Title: At5g53850 Probable bifunctional methylthioribulose-1-phosphate dehydratase/enolase-phosphatase E1, Arabidopsis thaliana [Q9FN41]

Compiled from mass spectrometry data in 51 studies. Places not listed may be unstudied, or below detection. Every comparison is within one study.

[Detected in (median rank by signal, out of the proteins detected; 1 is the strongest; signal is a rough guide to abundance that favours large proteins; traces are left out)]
* cell suspension culture  no. 1000 of 4800 (1 study)
* seed  no. 1400 of 7800 (1 study)
* rosette  no. 1100 of 3800 (3 studies, 1000 to 1900)
* seedling  no. 1300 of 4200 (18 studies, middle half 1200 to 1600)
* cultured cells  no. 1500 of 5100 (2 studies, 1100 to 2000)
* leaf  no. 1200 of 2900 (8 studies, middle half 870 to 1300)
* whole plant  no. 1600 of 4600 (5 studies, 1200 to 2000)
* root  no. 1900 of 5700 (6 studies, 1200 to 3400)
* shoot  no. 1700 of 4400 (3 studies, 1300 to 1800)
* leaf epidermis (Arabidopsis thaliana with Fusarium graminearum)  no. 1600 of 3600 (1 study)
* leaf epidermis  no. 1900 of 3700 (1 study)
* seedling (Arabidopsis thaliana with Actinacidiphila cocklensis)  no. 1600 of 2400 (1 study)

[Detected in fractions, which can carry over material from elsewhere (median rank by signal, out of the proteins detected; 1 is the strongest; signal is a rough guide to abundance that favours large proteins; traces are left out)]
* leaf, soluble fraction  no. 180 of 790 (1 study)
* cell suspension culture, soluble fraction  no. 680 of 6000 (1 study)
* leaf apoplast, apoplastic fluid (Arabidopsis thaliana with Albugo laibachii)  no. 420 of 2000 (1 study)
* leaf apoplast, apoplastic fluid  no. 440 of 1800 (1 study)
* hypocotyl, cytosol  no. 620 of 2900 (1 study)

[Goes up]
* Cvi-0 vs Col-0, imbibed seeds, monosomal fraction — seeds of Arabidopsis thaliana accession Cvi-0 vs seeds of Arabidopsis thaliana accession Col-0 — 2x (n=3)

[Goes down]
* nitrogen starvation vs control with nitrogen, in atg5 knockout — Arabidopsis thaliana plants — 3.6x (n=4)